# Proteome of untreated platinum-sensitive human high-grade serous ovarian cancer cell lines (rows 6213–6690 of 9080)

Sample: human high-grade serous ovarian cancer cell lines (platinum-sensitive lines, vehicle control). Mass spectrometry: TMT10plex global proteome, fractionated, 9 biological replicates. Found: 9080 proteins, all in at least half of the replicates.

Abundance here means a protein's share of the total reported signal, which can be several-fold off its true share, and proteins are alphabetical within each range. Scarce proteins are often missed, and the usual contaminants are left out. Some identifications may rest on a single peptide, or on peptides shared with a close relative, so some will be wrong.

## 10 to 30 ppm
Symbol	Protein
ACTR1B	Beta-centractin
ADCY3	Adenylate cyclase type 3
ADIRF	Adipogenesis regulatory factor
AFF1	AF4/FMR2 family member 1
AGAP1	Arf-GAP with GTPase, ANK repeat and PH domain-containing protein 1
AGR2	Anterior gradient protein 2 homolog
AKAP10	A-kinase anchor protein 10, mitochondrial
AKIRIN2	Akirin-2
ALG12	Dol-P-Man:Man(7)GlcNAc(2)-PP-Dol alpha-1,6-mannosyltransferase
ALG13	UDP-N-acetylglucosamine transferase subunit ALG13
ALKBH1	Nucleic acid dioxygenase ALKBH1
ALKBH4	Alpha-ketoglutarate-dependent dioxygenase alkB homolog 4
AMACR	Alpha-methylacyl-CoA racemase
AMIGO2	Amphoterin-induced protein 2
AMMECR1	Nuclear protein AMMECR1
AMOT	Angiomotin
ANXA6	A6NN80_HUMAN Annexin
AP1S3	AP-1 complex subunit sigma-3
AP4S1	AP-4 complex subunit sigma-1
ARFRP1	ADP-ribosylation factor-related protein 1
ARHGAP23	Rho GTPase-activating protein 23
ARHGAP26	Rho GTPase-activating protein 26
ARID4A	AT-rich interactive domain-containing protein 4A
ARL14EP	ARL14 effector protein
ARL6IP4	ADP-ribosylation factor-like protein 6-interacting protein 4
ATF6	Cyclic AMP-dependent transcription factor ATF-6 alpha
ATG101	Autophagy-related protein 101
ATG13	Autophagy-related protein 13
ATG4A	Cysteine protease ATG4A
ATP11A	Phospholipid-transporting ATPase IH
ATP5IF1	ATPase inhibitor, mitochondrial
ATP8B3	Phospholipid-transporting ATPase IK
ATXN1	Ataxin-1
B3GALNT2	UDP-GalNAc:beta-1,3-N-acetylgalactosaminyltransferase 2
B3GNT2	N-acetyllactosaminide beta-1,3-N-acetylglucosaminyltransferase 2
BAK1	Bcl-2 homologous antagonist/killer
BARD1	BRCA1-associated RING domain protein 1
BCL7A	B-cell CLL/lymphoma 7 protein family member A
BCORL1	BCL-6 corepressor-like protein 1
BICC1	Protein bicaudal C homolog 1
BLOC1S4	Biogenesis of lysosome-related organelles complex 1 subunit 4
BOLA3	BolA-like protein 3
BORCS5	BLOC-1-related complex subunit 5
BRCA2	Breast cancer type 2 susceptibility protein
BRMS1L	Breast cancer metastasis-suppressor 1-like protein
BTBD1	BTB/POZ domain-containing protein 1
C11orf98	Uncharacterized protein C11orf98
C2CD3	C2 domain-containing protein 3
C2CD5	C2 domain-containing protein 5
C4A	Complement C4-A
C6orf89	Bombesin receptor-activated protein C6orf89
C9orf40	Uncharacterized protein C9orf40
CARD10	Caspase recruitment domain-containing protein 10
CASP1	Caspase-1
CBLB	E3 ubiquitin-protein ligase CBL-B
CBR4	3-oxoacyl-[acyl-carrier-protein] reductase
CBX4	E3 SUMO-protein ligase CBX4
CCDC32	Coiled-coil domain-containing protein 32
CCDC8	Coiled-coil domain-containing protein 8
CCDC85B	Coiled-coil domain-containing protein 85B
CD320	CD320 antigen
CD81	CD81 antigen
CDC25B	M-phase inducer phosphatase 2
CDC37L1	Hsp90 co-chaperone Cdc37-like 1
CDC42EP2	Cdc42 effector protein 2
CDK8	Cyclin-dependent kinase 8
CENPK	Centromere protein K
CENPM	Centromere protein M
CEP20	Centrosomal protein 20
CEP57	Centrosomal protein of 57 kDa
CEP76	Centrosomal protein of 76 kDa
CEPT1	Choline/ethanolaminephosphotransferase 1
CFAP418	Cilia- and flagella-associated protein 418
CFAP65	Cilia- and flagella-associated protein 65
CHCHD5	Coiled-coil-helix-coiled-coil-helix domain-containing protein 5
CHFR	E3 ubiquitin-protein ligase CHFR
CHN1	N-chimaerin
CKAP2L	Cytoskeleton-associated protein 2-like
CLDND1	Claudin domain-containing protein 1
CLIC5	Chloride intracellular channel protein 5
COA1	Cytochrome c oxidase assembly factor 1 homolog
COBL	Protein cordon-bleu
COMMD2	COMM domain-containing protein 2
COX14	Cytochrome c oxidase assembly protein COX14
COX16	Cytochrome c oxidase assembly protein COX16 homolog, mitochondrial
COX7A2	Cytochrome c oxidase subunit 7A2, mitochondrial
CPAP	Centrosomal P4.1-associated protein
CREG1	Protein CREG1
CRIPT	Cysteine-rich PDZ-binding protein
CSNK1D	Casein kinase I isoform delta
CST6	Cystatin-M
CUTC	Copper homeostasis protein cutC homolog
CXCL1	Growth-regulated alpha protein
CXXC1	CXXC-type zinc finger protein 1
CYGB	Cytoglobin
CYP4F12	Cytochrome P450 4F12
DAD1	Dolichyl-diphosphooligosaccharide--protein glycosyltransferase subunit DAD1
DAZAP2	DAZ-associated protein 2
DCP1B	mRNA-decapping enzyme 1B
DCUN1D4	DCN1-like protein 4
DDR1	Epithelial discoidin domain-containing receptor 1
DENND11	DENN domain-containing protein 11
DHRS13	Dehydrogenase/reductase SDR family member 13
DHRS3	Short-chain dehydrogenase/reductase 3
DIS3L	DIS3-like exonuclease 1
DNAJC25	DnaJ homolog subfamily C member 25
DNLZ	DNL-type zinc finger protein
DSC2	Desmocollin-2
DSE	Dermatan-sulfate epimerase
DYNC2I1	Cytoplasmic dynein 2 intermediate chain 1
DYNLL2	Dynein light chain 2, cytoplasmic
DYNLT3	Dynein light chain Tctex-type 3
EEF1AKMT2	EEF1A lysine methyltransferase 2
EFNB1	Ephrin-B1
EIF1B	Eukaryotic translation initiation factor 1b
ELF2	ETS-related transcription factor Elf-2
ELOVL1	Very long chain fatty acid elongase 1
ENG	Endoglin
EPHX4	Epoxide hydrolase 4
ERF	ETS domain-containing transcription factor ERF
ETNK2	Ethanolamine kinase 2
ETV6	Transcription factor ETV6
EXOG	Nuclease EXOG, mitochondrial
F8A1	40-kDa huntingtin-associated protein
FAHD2A	Oxaloacetate tautomerase FAHD2A, mitochondrial
FAIM	Fas apoptotic inhibitory molecule 1
FAM193A	Protein FAM193A
FAM20B	Glycosaminoglycan xylosylkinase
FAM83B	Protein FAM83B
FANCB	Fanconi anemia group B protein
FBLN1	Fibulin-1
FBRS	J3KNZ9_HUMAN Probable fibrosin-1
FBXL20	F-box/LRR-repeat protein 20
FBXL6	F-box/LRR-repeat protein 6
FCF1	rRNA-processing protein FCF1 homolog
FIG4	Polyphosphoinositide phosphatase
FLCN	Folliculin
FMN1	Formin-1
FOXO3	Forkhead box protein O3
FRK	Tyrosine-protein kinase FRK
FSIP2	Fibrous sheath-interacting protein 2
GABARAPL2	Gamma-aminobutyric acid receptor-associated protein-like 2
GALNT10	Polypeptide N-acetylgalactosaminyltransferase 10
GAMT	Guanidinoacetate N-methyltransferase
GATB	Glutamyl-tRNA(Gln) amidotransferase subunit B, mitochondrial
GDPD1	Lysophospholipase D GDPD1
GDPGP1	GDP-D-glucose phosphorylase 1
GEN1	Flap endonuclease GEN homolog 1
GFER	FAD-linked sulfhydryl oxidase ALR
GFOD1	Glucose-fructose oxidoreductase domain-containing protein 1
GGT1	Glutathione hydrolase 1 proenzyme
GLIPR2	Golgi-associated plant pathogenesis-related protein 1
GNE	Bifunctional UDP-N-acetylglucosamine 2-epimerase/N-acetylmannosamine kinase
GNPTG	N-acetylglucosamine-1-phosphotransferase subunit gamma
GOLT1B	Vesicle transport protein GOT1B
GORAB	RAB6-interacting golgin
GPBP1	Vasculin
GPC1	Glypican-1
GPN3	GPN-loop GTPase 3
GPR143	G-protein coupled receptor 143
GPS2	G protein pathway suppressor 2
GPX7	Glutathione peroxidase 7
GRK6	G protein-coupled receptor kinase 6
GTF2H4	General transcription factor IIH subunit 4
GTPBP3	5-taurinomethyluridine-[tRNA] synthase subunit GTPB3, mitochondrial
GTPBP8	GTP-binding protein 8
HDDC3	Guanosine-3',5'-bis(diphosphate) 3'-pyrophosphohydrolase MESH1
HEMK2	Methyltransferase HEMK2
HMG20B	SWI/SNF-related matrix-associated actin-dependent regulator of chromatin subfamily E member 1-related
HRAS	GTPase HRas
HS2ST1	Heparan sulfate 2-O-sulfotransferase 1
HYCC1	Hyccin
HYCC2	Hyccin 2
HYI	Putative hydroxypyruvate isomerase
IDUA	Alpha-L-iduronidase
IFT20	Intraflagellar transport protein 20 homolog
IFT22	Intraflagellar transport protein 22 homolog
IFT25	Intraflagellar transport protein 25 homolog
IFT57	Intraflagellar transport protein 57 homolog
IFT70A	Intraflagellar transport protein 70A
IL6ST	Interleukin-6 receptor subunit beta
IRF9	Interferon regulatory factor 9
ISCA2	Iron-sulfur cluster assembly 2 homolog, mitochondrial
ITGB1BP1	Integrin beta-1-binding protein 1
JADE3	Protein Jade-3
JPH1	Junctophilin-1
JUND	Transcription factor JunD
KBTBD4	Kelch repeat and BTB domain-containing protein 4
KDM4B	Lysine-specific demethylase 4B
KHDRBS3	KH domain-containing, RNA-binding, signal transduction-associated protein 3
KLF16	Krueppel-like factor 16
KLHDC3	Kelch domain-containing protein 3
KLHL26	Kelch-like protein 26
KPTN	KICSTOR complex protein kaptin
LCMT2	tRNA wybutosine-synthesizing protein 4
LCOR	Ligand-dependent corepressor
LDLRAP1	Low density lipoprotein receptor adapter protein 1
LRIG2	Leucine-rich repeats and immunoglobulin-like domains protein 2
LRP6	Low-density lipoprotein receptor-related protein 6
LRRN4	Leucine-rich repeat neuronal protein 4
LYRM1	LYR motif-containing protein 1
LYRM4	LYR motif-containing protein 4
LZTR1	Leucine-zipper-like transcriptional regulator 1
MAB21L4	Protein mab-21-like 4
MAFG	Transcription factor MafG
MAGED4	Melanoma-associated antigen D4
MAML1	Mastermind-like protein 1
MAML2	Mastermind-like protein 2
MAP3K21	Mitogen-activated protein kinase kinase kinase 21
MAP3K6	Mitogen-activated protein kinase kinase kinase 6
MAPK10	Mitogen-activated protein kinase 10
MAPT	Microtubule-associated protein tau
MARVELD2	MARVEL domain-containing protein 2
MAST4	Microtubule-associated serine/threonine-protein kinase 4
MBD4	Methyl-CpG-binding domain protein 4
MBOAT2	Membrane-bound glycerophospholipid O-acyltransferase 2
MBTD1	MBT domain-containing protein 1
MED30	Mediator of RNA polymerase II transcription subunit 30
MERTK	Tyrosine-protein kinase Mer
MEST	Mesoderm-specific transcript homolog protein
METTL21A	Protein N-lysine methyltransferase METTL21A
MEX3A	RNA-binding protein MEX3A
MFSD10	Major facilitator superfamily domain-containing protein 10
Mgu	Uroporphyrinogen-III synthase
MIEN1	Migration and invasion enhancer 1
MIER3	Mesoderm induction early response protein 3
MND1	Meiotic nuclear division protein 1 homolog
MOB2	MOB kinase activator 2
MOB3A	MOB kinase activator 3A
MRM2	rRNA methyltransferase 2, mitochondrial
MRPL52	Large ribosomal subunit protein mL52
MRS2	Magnesium transporter MRS2 homolog, mitochondrial
MRTFA	Myocardin-related transcription factor A
MST1R	Macrophage-stimulating protein receptor
MT-ATP8	ATP synthase F(0) complex subunit 8
MT-ND5	NADH-ubiquinone oxidoreductase chain 5
MTARC1	Mitochondrial amidoxime-reducing component 1
MTBP	Mdm2-binding protein
MTFMT	Methionyl-tRNA formyltransferase, mitochondrial
MTFR1L	Mitochondrial fission regulator 1-like
MTHFR	Methylenetetrahydrofolate reductase (NADPH)
MTHFSD	Methenyltetrahydrofolate synthase domain-containing protein
MUS81	Structure-specific endonuclease subunit MUS81
MYO5C	Unconventional myosin-Vc
MYO9A	Unconventional myosin-IXa
NACC2	Nucleus accumbens-associated protein 2
NAT1	Arylamine N-acetyltransferase 1
NBR1	Next to BRCA1 gene 1 protein
NCBP2	Nuclear cap-binding protein subunit 2
NDEL1	Nuclear distribution protein nudE-like 1
NDUFA2	NADH dehydrogenase [ubiquinone] 1 alpha subcomplex subunit 2
NDUFB1	NADH dehydrogenase [ubiquinone] 1 beta subcomplex subunit 1
NECTIN4	Nectin-4
NEFM	Neurofilament medium polypeptide
NET1	Neuroepithelial cell-transforming gene 1 protein
NFATC2IP	NFATC2-interacting protein
NKIRAS1	NF-kappa-B inhibitor-interacting Ras-like protein 1
NKIRAS2	NF-kappa-B inhibitor-interacting Ras-like protein 2
NME4	Nucleoside diphosphate kinase, mitochondrial
NMES1	Normal mucosa of esophagus-specific gene 1 protein
NOL3	Nucleolar protein 3
NSMCE1	Non-structural maintenance of chromosomes element 1 homolog
NXT1	NTF2-related export protein 1
NXT2	NTF2-related export protein 2
OARD1	ADP-ribose glycohydrolase OARD1
OCC1	Overexpressed in colon carcinoma 1 protein
OPLAH	5-oxoprolinase
ORMDL2	ORM1-like protein 2
OSCP1	Protein OSCP1
OSTM1	Osteopetrosis-associated transmembrane protein 1
OVOL2	Transcription factor Ovo-like 2
OXNAD1	Oxidoreductase NAD-binding domain-containing protein 1
PASK	PAS domain-containing serine/threonine-protein kinase
PBX1	Pre-B-cell leukemia transcription factor 1
PBX2	Pre-B-cell leukemia transcription factor 2
PCDHGB5	Protocadherin gamma-B5
PDE5A	cGMP-specific 3',5'-cyclic phosphodiesterase
PDK3	[Pyruvate dehydrogenase (acetyl-transferring)] kinase isozyme 3, mitochondrial
PDSS1	All trans-polyprenyl-diphosphate synthase PDSS1
PDZK1	Na(+)/H(+) exchange regulatory cofactor NHE-RF3
PET100	Protein PET100 homolog, mitochondrial
PGGHG	Protein-glucosylgalactosylhydroxylysine glucosidase
PHAF1	Phagosome assembly factor 1
PHF12	PHD finger protein 12
PHF20	PHD finger protein 20
PIGA	Phosphatidylinositol N-acetylglucosaminyltransferase subunit A
PIP4P1	Type 1 phosphatidylinositol 4,5-bisphosphate 4-phosphatase
PIP5K1C	Phosphatidylinositol 4-phosphate 5-kinase type-1 gamma
PIWIL2	Piwi-like protein 2
PLEKHA3	Pleckstrin homology domain-containing family A member 3
PLEKHF1	Pleckstrin homology domain-containing family F member 1
PLEKHM1	Pleckstrin homology domain-containing family M member 1
PLK2	Serine/threonine-protein kinase PLK2
PLSCR1	Phospholipid scramblase 1
PLTP	Phospholipid transfer protein
PLXDC2	Plexin domain-containing protein 2
POLE3	DNA polymerase epsilon subunit 3
POLR1D	RPAC2_HUMAN DNA-directed RNA polymerases I and III subunit RPAC2
POP7	Ribonuclease P protein subunit p20
POTEI	POTE ankyrin domain family member I
PPM1H	Protein phosphatase 1H
PPP1R14B	Protein phosphatase 1 regulatory subunit 14B
PPP2R2D	Serine/threonine-protein phosphatase 2A 55 kDa regulatory subunit B delta isoform
PREX1	Phosphatidylinositol 3,4,5-trisphosphate-dependent Rac exchanger 1 protein
PRNP	Major prion protein
PRRG1	Transmembrane gamma-carboxyglutamic acid protein 1
PSMB9	Proteasome subunit beta type-9
PTAR1	Protein prenyltransferase alpha subunit repeat-containing protein 1
PTCD2	Pentatricopeptide repeat-containing protein 2, mitochondrial
PTGR3	Prostaglandin reductase 3
PTS	6-pyruvoyl tetrahydrobiopterin synthase
PTTG1IP	Pituitary tumor-transforming gene 1 protein-interacting protein
PWWP2A	PWWP domain-containing protein 2A
PXK	PX domain-containing protein kinase-like protein
PYURF	Protein preY, mitochondrial
RAB20	Ras-related protein Rab-20
RAB9B	Ras-related protein Rab-9B
RABIF	Guanine nucleotide exchange factor MSS4
RAD1	Cell cycle checkpoint protein RAD1
RAD54B	DNA repair and recombination protein RAD54B
RAD54L2	Helicase ARIP4
RAMAC	RNA guanine-N7 methyltransferase activating subunit
RAP1GAP	Rap1 GTPase-activating protein 1
RAP2C	Ras-related protein Rap-2c
RAPGEF3	Rap guanine nucleotide exchange factor 3
RAVER2	Ribonucleoprotein PTB-binding 2
RBL2	Retinoblastoma-like protein 2
RBMY1B	RNA-binding motif protein, Y chromosome, family 1 member B
RC3H2	Roquin-2
RELL1	RELT-like protein 1
REPS2	RalBP1-associated Eps domain-containing protein 2
REV3L	DNA polymerase zeta catalytic subunit
RFLNB	Refilin-B
RGCC	Regulator of cell cycle RGCC
RGP1	RAB6A-GEF complex partner protein 2
RLIM	E3 ubiquitin-protein ligase RLIM
RNASEL	2-5A-dependent ribonuclease
RNF113A	E3 ubiquitin-protein ligase RNF113A
RNF149	E3 ubiquitin-protein ligase RNF149
RPL22L1	Ribosomal protein eL22-like
RPL39	Large ribosomal subunit protein eL39
RRAD	GTP-binding protein RAD
RUNX2	Runt-related transcription factor 2
RXRA	Retinoic acid receptor RXR-alpha
SAV1	Protein salvador homolog 1
SCAMP2	Secretory carrier-associated membrane protein 2
SCHIP1	SCHI1_HUMAN Isoform 5 of Schwannomin-interacting protein 1
SDC1	Syndecan-1
SDHAF4	Succinate dehydrogenase assembly factor 4, mitochondrial
SDR39U1	Epimerase family protein SDR39U1
SEMA4C	Semaphorin-4C
SEPSECS	O-phosphoseryl-tRNA(Sec) selenium transferase
SGO1	Shugoshin 1
SGSH	N-sulphoglucosamine sulphohydrolase
SH2D3A	SH2 domain-containing protein 3A
SH3BGRL2	SH3 domain-binding glutamic acid-rich-like protein 2
SH3BP5L	SH3 domain-binding protein 5-like
SHQ1	Protein SHQ1 homolog
SIGMAR1	Sigma non-opioid intracellular receptor 1
SIK2	Serine/threonine-protein kinase SIK2
SINHCAF	SIN3-HDAC complex-associated factor
SIRT3	NAD-dependent protein deacetylase sirtuin-3, mitochondrial
SLC19A1	Reduced folate transporter
SLC25A40	Mitochondrial glutathione transporter SLC25A40
SLC27A2	Long-chain fatty acid transport protein 2
SLC2A3	Solute carrier family 2, facilitated glucose transporter member 3
SLC30A5	Proton-coupled zinc antiporter SLC30A5
SLC30A9	Proton-coupled zinc antiporter SLC30A9, mitochondrial
SLC35A1	CMP-sialic acid transporter
SLC35F2	Solute carrier family 35 member F2
SLC39A14	Metal cation symporter ZIP14
SLC39A7	Zinc transporter SLC39A7
SLC7A6OS	Probable RNA polymerase II nuclear localization protein SLC7A6OS
SNCG	Gamma-synuclein
SNIP1	Smad nuclear-interacting protein 1
SNUPN	Snurportin-1
SNX16	Sorting nexin-16
SP110	Sp110 nuclear body protein
SPCS1	Signal peptidase complex subunit 1
SPICE1	Spindle and centriole-associated protein 1
SPINDOC	Spindlin interactor and repressor of chromatin-binding protein
SPOUT1	28S rRNA (uridine-N(3))-methyltransferase
SPRYD4	SPRY domain-containing protein 4
SPTY2D1	Protein SPT2 homolog
SREBF2	Sterol regulatory element-binding protein 2
SRR	Serine racemase
SRSF12	Serine/arginine-rich splicing factor 12
STARD9	StAR-related lipid transfer protein 9
STK17A	Serine/threonine-protein kinase 17A
STK17B	Serine/threonine-protein kinase 17B
SUFU	Suppressor of fused homolog
SULT1A1	Sulfotransferase 1A1
SUMF1	Formylglycine-generating enzyme
SUPT20H	Transcription factor SPT20 homolog
SUPT4H1	Transcription elongation factor SPT4
SUV39H2	Histone-lysine N-methyltransferase SUV39H2
SYNE1	Nesprin-1
TADA1	Transcriptional adapter 1
TAPT1	Transmembrane anterior posterior transformation protein 1 homolog
TARBP1	tRNA (guanosine(18)-2'-O)-methyltransferase TARBP1
TARS3	Threonine--tRNA ligase 2, cytoplasmic
TBC1D7	TBC1 domain family member 7
TBC1D8	TBC1 domain family member 8
TCF3	Transcription factor E2-alpha
TDG	G/T mismatch-specific thymine DNA glycosylase
TECPR2	Tectonin beta-propeller repeat-containing protein 2
TEPSIN	AP-4 complex accessory subunit Tepsin
TFAP4	Transcription factor AP-4
TFE3	Transcription factor E3
TFR2	Transferrin receptor protein 2
THUMPD2	U6 snRNA (guanine-N(2))-methyltransferase THUMPD2
TIMM22	Mitochondrial import inner membrane translocase subunit Tim22
TMCC3	Transmembrane and coiled-coil domain protein 3
TMED1	Transmembrane emp24 domain-containing protein 1
TMEM102	Transmembrane protein 102
TMEM115	Transmembrane protein 115
TMEM120A	Transmembrane protein 120A
TMEM161A	Transmembrane protein 161A
TMEM167A	Protein kish-A
TMEM222	Transmembrane protein 222
TMEM223	Transmembrane protein 223
TMEM237	Transmembrane protein 237
TMEM38B	Trimeric intracellular cation channel type B
TMPPE	Transmembrane protein with metallophosphoesterase domain
TMUB1	Transmembrane and ubiquitin-like domain-containing protein 1
TNFAIP1	BTB/POZ domain-containing adapter for CUL3-mediated RhoA degradation protein 2
TNFAIP3	Tumor necrosis factor alpha-induced protein 3
TOMM7	Mitochondrial import receptor subunit TOM7 homolog
TP53I11	Tumor protein p53-inducible protein 11
TRAF3IP1	TRAF3-interacting protein 1
TRAPPC1	Trafficking protein particle complex subunit 1
TRAPPC6B	Trafficking protein particle complex subunit 6B
TRIM38	E3 ubiquitin-protein ligase TRIM38
TRIM44	Tripartite motif-containing protein 44
TRPM4	Transient receptor potential cation channel subfamily M member 4
TRPT1	tRNA 2'-phosphotransferase 1
TSEN2	tRNA-splicing endonuclease subunit Sen2
TSPAN4	Tetraspanin-4
TSR3	18S rRNA aminocarboxypropyltransferase
TSSC4	U5 small nuclear ribonucleoprotein TSSC4
TTC38	Tetratricopeptide repeat protein 38
TTLL4	Tubulin monoglutamylase TTLL4
TVP23B	Golgi apparatus membrane protein TVP23 homolog B
TXNDC16	Thioredoxin domain-containing protein 16
TXNIP	Thioredoxin-interacting protein
TXNRD3	Thioredoxin reductase 3
UBA52	Ubiquitin-ribosomal protein eL40 fusion protein
UBE2B	Ubiquitin-conjugating enzyme E2 B
UBN2	Ubinuclein-2
UGT8	2-hydroxyacylsphingosine 1-beta-galactosyltransferase
UNC13B	Protein unc-13 homolog B
UQCRH	Cytochrome b-c1 complex subunit 6, mitochondrial
USP20	Ubiquitin carboxyl-terminal hydrolase 20
USP42	Ubiquitin carboxyl-terminal hydrolase 42
UTP23	rRNA-processing protein UTP23 homolog
VANGL2	Vang-like protein 2
VGLL1	Transcription cofactor vestigial-like protein 1
VTI1A	Vesicle transport through interaction with t-SNAREs homolog 1A
WASF3	Actin-binding protein WASF3
WASHC2C	WASH complex subunit 2C
WDSUB1	WD repeat, SAM and U-box domain-containing protein 1
WNK2	Serine/threonine-protein kinase WNK2
WWOX	WW domain-containing oxidoreductase
XYLB	Xylulose kinase
YAE1	Protein YAE1 homolog
YIPF6	Protein YIPF6
YJU2B	Probable splicing factor YJU2B
ZBTB40	Zinc finger and BTB domain-containing protein 40
ZDHHC13	Palmitoyltransferase ZDHHC13
ZDHHC20	Palmitoyltransferase ZDHHC20
ZFAND3	AN1-type zinc finger protein 3
ZFAND6	AN1-type zinc finger protein 6
ZFYVE9	Zinc finger FYVE domain-containing protein 9
ZKSCAN1	Zinc finger protein with KRAB and SCAN domains 1
ZNF414	Zinc finger protein 414
ZNF428	Zinc finger protein 428
ZNF618	Zinc finger protein 618
ZNHIT2	Zinc finger HIT domain-containing protein 2